C-Glycosyltryptophan

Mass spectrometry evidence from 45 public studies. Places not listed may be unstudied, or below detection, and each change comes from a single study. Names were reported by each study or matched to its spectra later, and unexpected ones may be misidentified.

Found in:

- blood plasma (Homo sapiens) | 12 studies
- blood serum (Mus musculus) | 4 studies
- feces (Homo sapiens) | 3 studies
- blood plasma (Mus musculus) | 3 studies
- skeletal muscle (Bos taurus) | 2 studies
- blood serum (Homo sapiens) | 2 studies
- urine (Homo sapiens) | 2 studies
- lung (Mus musculus) | 2 studies
- hippocampus (Rattus norvegicus) | 2 studies
- right ventricle (Rattus norvegicus) | 2 studies
- MDCK cells (Canis lupus familiaris) | 1 study
- cultured cells (Eggerthella lenta) | 1 study
- cultured cells (Fusobacterium nucleatum) | 1 study
- blood serum (Homo sapiens with Plasmodium falciparum) | 1 study
- liver (Homo sapiens) | 1 study
- thyroid (Homo sapiens) | 1 study
- fallopian tube epithelial cells (Homo sapiens) | 1 study
- ovarian cancer cells (Homo sapiens) | 1 study
- left ventricle (Homo sapiens) | 1 study
- cerebrospinal fluid (Homo sapiens) | 1 study
- blood (Mus musculus) | 1 study
- blood plasma (Mus musculus with Plasmodium chabaudi) | 1 study
- cultured kidney cells (Mus musculus) | 1 study
- heart (Mus musculus) | 1 study
- colon mucosa (Mus musculus) | 1 study
- cerebral cortex (Mus musculus) | 1 study
- gastrocnemius muscle (Mus musculus) | 1 study
- cortex (Rattus norvegicus) | 1 study
- hypothalamus (Rattus norvegicus) | 1 study
- kidney (Rattus norvegicus) | 1 study
- adrenal gland (Rattus norvegicus) | 1 study
- colon (Rattus norvegicus) | 1 study
- spleen (Rattus norvegicus) | 1 study
- ovary (Rattus norvegicus) | 1 study
- lung (Rattus norvegicus) | 1 study
- small intestine (Rattus norvegicus) | 1 study
- liver (Rattus norvegicus) | 1 study
- brown adipose tissue (Rattus norvegicus) | 1 study
- white adipose tissue (Rattus norvegicus) | 1 study
- vena cava (Rattus norvegicus) | 1 study
- blood plasma (Rattus norvegicus) | 1 study
- feces (microbial community with Homo sapiens) | 1 study

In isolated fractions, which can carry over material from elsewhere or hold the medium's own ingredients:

- HT-29 cells, culture medium (Homo sapiens) | 1 study
- Caco-2 cells, culture medium (Homo sapiens) | 1 study

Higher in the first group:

- Plasmodium chabaudi infection vs uninfected, in plasma of female NZO/HILtJ mice: 1.6-fold (n=10)
- septic shock with gram-negative bloodstream infection vs ICU controls, in blood plasma of adult intensive care unit patients: 3-fold (n=21)
- monocrotaline with vehicle vs control, in right ventricular free wall of adult male rats: 2.4-fold (n=10)
- grass-fed (pasture-finished) vs grain-fed, in longissimus dorsi muscle (ribeye) of Black Angus cattle: 1.5-fold (n=8)

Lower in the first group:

- STZ plus high-fat diet (STAM) vs control at 7 weeks of age, in serum of male C57BL/6 STAM-model mice at 7 weeks of age: 1.7-fold (n=5)
- week 2 vs week 1 after diagnosis, in stool of people with primary Clostridioides difficile infection: 2.3-fold (n=46)
- week 4 vs week 1 after diagnosis, in stool of people with primary Clostridioides difficile infection: 2.6-fold (n=36)
- age 2 months vs birth, in feces of infants and young children: 38-fold (n=40)
- age 6 months vs birth, in feces of infants and young children: 68-fold (n=40)
- age 24 months vs birth, in feces of infants and young children: 350-fold (n=40)
- SC144 vs vehicle, both in monocrotaline rats, in right ventricular free wall of adult male rats: 1.7-fold (n=10)